Eef1a1 Elongation factor 1-alpha 1, Rattus norvegicus

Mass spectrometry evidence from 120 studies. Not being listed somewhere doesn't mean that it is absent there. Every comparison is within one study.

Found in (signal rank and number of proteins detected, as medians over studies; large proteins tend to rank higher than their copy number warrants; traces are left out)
  RCS cells | rank 1 of 3400 (1 study)
  cultured neuronal cells | rank 2 of 6300 (1 study)
  thymus | rank 4 of 3800 (1 study)
  PC12 cells | rank 4 of 3600 (3 studies, 3 to 8)
  submandibular gland | rank 8 of 4700 (1 study)
  INS-1 cells | rank 10 of 5000 (1 study)
  cardiac fibroblasts | rank 8 of 2800 (1 study)
  ovary | rank 8 of 2400 (1 study)
  lung | rank 13 of 5100 (3 studies, 8 to 37)
  INS-1E cells | rank 14 of 6300 (2 studies, 1 to 28)
  NR8383 cells | rank 12 of 3700 (2 studies, 9 to 14)
  heart primordium | rank 17 of 7200 (1 study)
  primitive heart tube | rank 25 of 7100 (1 study)
  primary hepatocytes | rank 14 of 2200 (1 study)
  astrocytes | rank 14 of 2200 (2 studies, 10 to 19)
  nucleus accumbens | rank 26 of 5900 (2 studies, 24 to 29)
  prostate | rank 23 of 3900 (1 study)
  cortical neurons | rank 22 of 3300 (2 studies, 19 to 24)
  neurointermediate lobe of pituitary | rank 34 of 7400 (2 studies, 30 to 38)
  testis | rank 26 of 3000 (4 studies, 9 to 39)
  INS-1 832/13 cells | rank 27 of 3200 (1 study)
  trigeminal ganglion | rank 33 of 4800 (1 study)
  oligodendrocyte precursor cells | rank 30 of 3400 (1 study)
  NR8383 macrophages | rank 19 of 1300 (1 study)
  colon | rank 25 of 1800 (1 study)
  cardiomyocytes | rank 35 of 3500 (4 studies, 6 to 69)
  medial amygdala | rank 40 of 4500 (1 study)
  spermatids | rank 39 of 4200 (1 study)
  bone marrow mesenchymal stromal cells | rank 57 of 7300 (1 study)
  C6 cells | rank 22 of 1100 (2 studies, 20 to 24)
  medial prefrontal cortex | rank 46 of 4500 (1 study)
  Sertoli cells | rank 49 of 4400 (1 study)
  spermatocytes | rank 54 of 4300 (1 study)
  cochlea | rank 38 of 2000 (1 study)
  kidney | rank 54 of 4000 (6 studies, 13 to 110)
  spleen | rank 45 of 2600 (1 study)
  neocortex | rank 52 of 3300 (1 study)
  liver | rank 51 of 2800 (13 studies, middle half 21 to 78)
  kidney tubules | rank 83 of 5900 (1 study)
  hippocampus | rank 91 of 4400 (9 studies, middle half 58 to 98)
  cardiomyocyte-neuron co-culture | rank 68 of 2500 (1 study)
  skeletal muscle | rank 77 of 2600 (2 studies, 53 to 100)
  ependymal cells | rank 52 of 1100 (1 study)
  glomerulus | rank 130 of 6200 (1 study)
  urine | rank 80 of 1900 (1 study)
  blood | rank 69 of 1400 (1 study)
  biotube graft | rank 77 of 1600 (1 study)
  right atrium | rank 170 of 5700 (1 study)
  spinal dorsal horn | rank 95 of 1700 (1 study)
  spinal cord | rank 180 of 6200 (3 studies, 42 to 2100)
  left atrium | rank 180 of 5600 (1 study)
  brain | rank 160 of 3300 (8 studies, middle half 130 to 170)
  cerebral cortex | rank 180 of 3900 (1 study)
  tendon | rank 41 of 220 (1 study)
  heart ventricle | rank 130 of 2100 (1 study)
  frontal cortex | rank 280 of 5800 (2 studies, 85 to 480)
  atrial cardiomyocytes | rank 260 of 4400 (1 study)
  retina | rank 92 of 520 (2 studies, 37 to 150)
  cerebellum molecular layer | rank 390 of 5100 (1 study)
  cerebellar white matter | rank 410 of 4900 (1 study)
  visual cortex | rank 260 of 1900 (1 study)
  heart | rank 320 of 3000 (12 studies, middle half 85 to 470)
  right ventricle | rank 340 of 3200 (2 studies, 280 to 410)
  left ventricle | rank 510 of 5400 (1 study)
  lateral septum | rank 450 of 3800 (1 study)
  heart left ventricle | rank 420 of 3100 (4 studies, 52 to 900)
  muscle | rank 370 of 1400 (1 study)
  gastrocnemius muscle | rank 270 of 400 (1 study)
  cerebrospinal fluid | rank 310 of 480 (1 study)
  plantaris muscle | rank 680 of 1100 (1 study)

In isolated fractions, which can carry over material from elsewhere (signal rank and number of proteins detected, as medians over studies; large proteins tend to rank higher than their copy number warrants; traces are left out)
  INS-1E cells, cytoplasm | rank 2 of 6800 (1 study)
  INS-1E cells, membranes | rank 7 of 9300 (1 study)
  cultured neuronal cells, culture medium | rank 17 of 2900 (1 study)
  spermatids, manchette | rank 16 of 1700 (1 study)
  BxPC-3 cells, extracellular vesicles (Homo sapiens with Rattus norvegicus) | rank 17 of 960 (1 study)
  PC12 cells, culture medium | rank 22 of 1600 (2 studies, 12 to 33)
  forebrain, nucleus | rank 17 of 850 (1 study)
  spleen, extracellular matrix extract | rank 18 of 480 (1 study)
  brain, synaptic vesicles | rank 53 of 3200 (1 study)
  primary hepatocytes, culture medium | rank 34 of 720 (1 study)
  cultured neurons, membranes | rank 69 of 2300 (1 study)
  L6 myoblasts, membranes | rank 120 of 6200 (1 study)
  striatum, membranes | rank 76 of 2400 (1 study)
  INS-1E cells, nucleus | rank 160 of 9300 (1 study)
  frontal cortex, synaptosomes | rank 140 of 6700 (1 study)
  NR8383 macrophages, culture medium | rank 41 of 540 (1 study)
  NR8383 cells, culture medium | rank 40 of 450 (1 study)
  cardiomyocytes, membranes and myofilaments | rank 120 of 1500 (1 study)
  prefrontal cortex, non-synaptic mitochondria | rank 100 of 960 (1 study)
  prefrontal cortex, synaptosol | rank 110 of 850 (1 study)
  prefrontal cortex, cytosol | rank 130 of 1200 (2 studies, 130 to 140)
  hippocampus, synaptoneurosomes | rank 260 of 3800 (1 study)
  liver, microsomes | rank 340 of 5400 (1 study)
  prefrontal cortex, synaptosomes | rank 230 of 1800 (1 study)

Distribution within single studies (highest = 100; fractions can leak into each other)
  right atrium 100, left atrium 93, right ventricle 47, left ventricle 35
  liver 100, testis 85, skeletal muscle 76, lung 64, down to heart 30
  testis 100, liver 82, kidney 61, brain 42
  fractions of INS-1E cells: cytoplasm 100, whole 30, membranes 17, nucleus 5

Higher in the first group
  right cerebral cortex of adult rats | MCAO with 7 days reperfusion vs sham | 1.6x (n=4)
  heart tissue of rats | myocardial infarction vs sham operation, 15 days after operation | 2.2x (n=3)
  heart tissue of rats | 15 days vs day of myocardial infarction, untreated | 2.4x (n=3)
  membrane-enriched fraction of rat L6 myoblast cell line differentiated into myotubes | 3 days of differentiation vs undifferentiated myoblasts | 1.5x (n=3)
  membrane-enriched fraction of rat L6 myoblast cell line differentiated into myotubes | 7-day myotubes vs undifferentiated myoblasts | 1.8x (n=3)
  neonatal rat ventricular myocytes in culture | Tbx18 transduction vs GFP transduction | 1.5x (n=5)
  spinal cord of adult Sprague-Dawley rats | cryoapplication spinal cord injury site vs intact (15 h) | 1.9x (n=2)

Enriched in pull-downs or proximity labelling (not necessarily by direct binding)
  anti-FLAG pull-downs from rat INS-1E cells transfected with Flag-TSC22D1 or empty Flag vector vs anti-FLAG pull-downs from rat INS-1E cells transfected with empty Flag vector | Flag-TSC22D1 pull-down vs Flag vector control, both at 2 mM glucose | 2.2x (n=3)
  anti-HA pull-downs from rat INS-1E cells | Tent5a wild-type pull-down vs uninduced control pull-down | 2.4x (n=4)
  anti-HA pull-downs from rat INS-1E cells | catalytically inactive Tent5a M1 pull-down vs uninduced control pull-down | 3.4x (n=4)

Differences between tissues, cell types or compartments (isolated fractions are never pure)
  Rattus norvegicus | brain vs liver | 2x lower (n=3)
  Rattus norvegicus INS-1E cells | cytoplasm vs total lysate | 2.4x higher (n=3)
  Rattus norvegicus INS-1E cells | membrane fraction vs total lysate | 1.9x lower (n=3)
  Rattus norvegicus INS-1E cells | nucleus vs total lysate | 6.8x lower (n=3)
  Rattus norvegicus | tubules vs glomeruli, after ex vivo perifusion | 2x higher (n=3)
  heart tissue of rats | left atrium vs left ventricle | 2.7x higher (n=3)
  Rattus norvegicus | liver vs brain | 2.3x higher (n=8, technical repeats)
  Rattus norvegicus | skeletal muscle vs liver, both fresh frozen | 12x lower (n=4)
  heart tissue of rats | right atrium vs right ventricle | 2.1x higher (n=3)
  Rattus norvegicus | skeletal muscle vs heart | 2.9x higher (n=8, technical repeats)